## PE P-18:0_20:5

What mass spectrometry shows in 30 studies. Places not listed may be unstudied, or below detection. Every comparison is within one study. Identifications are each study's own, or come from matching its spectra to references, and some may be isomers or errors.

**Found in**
- blood plasma (Homo sapiens)  3 studies
- blood plasma (Mus musculus)  3 studies
- HEK293 cells (Homo sapiens)  2 studies
- liver (Mus musculus)  2 studies
- 1771 cells (Canis lupus familiaris)  1 study
- 17CM98 cells (Canis lupus familiaris)  1 study
- Abram cells (Canis lupus familiaris)  1 study
- Angus cells (Canis lupus familiaris)  1 study
- Bliley cells (Canis lupus familiaris)  1 study
- C2 cells (Canis lupus familiaris)  1 study
- CML10C2 cells (Canis lupus familiaris)  1 study
- CML6M cells (Canis lupus familiaris)  1 study
- CMT12 cells (Canis lupus familiaris)  1 study
- CMT27 cells (Canis lupus familiaris)  1 study
- CTAC cells (Canis lupus familiaris)  1 study
- Cindy-HSA cells (Canis lupus familiaris)  1 study
- D17 cells (Canis lupus familiaris)  1 study
- DH82 cells (Canis lupus familiaris)  1 study
- Den-HSA cells (Canis lupus familiaris)  1 study
- Gracie cells (Canis lupus familiaris)  1 study
- HMPOS cells (Canis lupus familiaris)  1 study
- Jones cells (Canis lupus familiaris)  1 study
- Kinsey cells (Canis lupus familiaris)  1 study
- McKinley cells (Canis lupus familiaris)  1 study
- Moresco cells (Canis lupus familiaris)  1 study
- Nike cells (Canis lupus familiaris)  1 study
- OS24 cells (Canis lupus familiaris)  1 study
- OSA8 cells (Canis lupus familiaris)  1 study
- PARKS cells (Canis lupus familiaris)  1 study
- SB cells (Canis lupus familiaris)  1 study
- STSA-1 cells (Canis lupus familiaris)  1 study
- Tyler1 cells (Canis lupus familiaris)  1 study
- Tyler2 cells (Canis lupus familiaris)  1 study
- Yamane cells (Canis lupus familiaris)  1 study
- skeletal muscle (Danio rerio)  1 study
- HCT116 spheroids (Homo sapiens)  1 study
- HT-29 spheroids (Homo sapiens)  1 study
- aortic valve (Homo sapiens)  1 study
- U2OS cells (Homo sapiens)  1 study
- MCF-7 cells (Homo sapiens)  1 study
- T-47D cells (Homo sapiens)  1 study
- A549 cells (Homo sapiens)  1 study
- iPSC-derived microglia (Homo sapiens)  1 study
- HAP1 cells (Homo sapiens)  1 study
- HT-1080 cells (Homo sapiens)  1 study
- C2C12 cells (Mus musculus)  1 study
- adrenal gland (Mus musculus)  1 study
- brown adipose tissue (Mus musculus)  1 study
- kidney (Mus musculus)  1 study
- small intestine (Mus musculus)  1 study
- white adipose tissue (Mus musculus)  1 study
- heart (Mus musculus)  1 study
- bone marrow-derived macrophages (Mus musculus)  1 study
- embryonic fibroblasts (Mus musculus)  1 study
- lung (Mus musculus)  1 study
- heart ventricle (Mus musculus)  1 study
- CD8+ T cells (Mus musculus)  1 study
- brain (Mus musculus)  1 study
- microglia (Mus musculus)  1 study
- cortex (Mus musculus)  1 study
- spleen (Myotis lucifugus)  1 study
- spleen (Myotis lucifugus with Pseudogymnoascus destructans)  1 study
- white adipose tissue (Myotis lucifugus)  1 study

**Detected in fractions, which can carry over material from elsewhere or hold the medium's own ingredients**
- skeletal muscle, mitochondria (Homo sapiens)  1 study
- kidney cortex, mitochondria (Rattus norvegicus)  1 study

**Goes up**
- bone marrow-derived macrophages differentiated in culture from C57BL/6J mice; TLR3 ligand (24 h) vs untreated: 1.6× (n=4)
- bone marrow-derived macrophages differentiated in culture from C57BL/6J mice; TLR4 ligand (24 h) vs untreated: 1.6× (n=4)
- bone marrow-derived macrophages differentiated in culture from C57BL/6J mice; TLR7 ligand (24 h) vs untreated: 1.7× (n=4)
- bone marrow-derived macrophages differentiated in culture from C57BL/6J mice; TLR9 ligand (24 h) vs untreated: 1.8× (n=4)
- bone marrow-derived macrophages differentiated in culture from C57BL/6J mice; TLR7 ligand (48 h) vs untreated: 2× (n=4)
- brown adipose tissue of 8-10 week old male C57BL/6J mice; Fads2 knockout vs wild type: 3.5× (n=3)
- activated OT-I CD8+ T cells from mice expanded in culture; phosphoethanolamine (3 days) vs control medium: 1.5× (n=5)
- ventricles of 26-week-old male mice; alkylglycerol diet vs standard chow, in dilated cardiomyopathy: 1.6× (n=8)
- kidney of 8-10 week old male C57BL/6J mice; Fads2 knockout vs wild type: 2.3× (n=3)
- human MCF-7 breast cancer cells; giredestrant (7 days) vs DMSO: 1.5× (n=4)
- human MCF-7 breast cancer cells; giredestrant (14 days) vs DMSO: 1.6× (n=4)
- human MCF-7 breast cancer cells; giredestrant (1 nM, 7 days) vs DMSO: 2.2× (n=4)
- human MCF-7 breast cancer cells; giredestrant plus palbociclib (7 days) vs DMSO: 2.8× (n=4)
- human T-47D breast cancer cells; palbociclib (200 nM, 7 days) vs DMSO: 2× (n=4)
- human T-47D breast cancer cells; giredestrant plus palbociclib (7 days) vs DMSO: 2.8× (n=4)

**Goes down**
- tricuspid aortic valve tissue from female patients with fibro-calcific aortic valve disease; calcific vs mildly diseased section: 2.3× (n=6)
- blood plasma of 26-week-old female mice; alkylglycerol diet vs standard chow, in non-transgenic mice: 2.2× (n=11)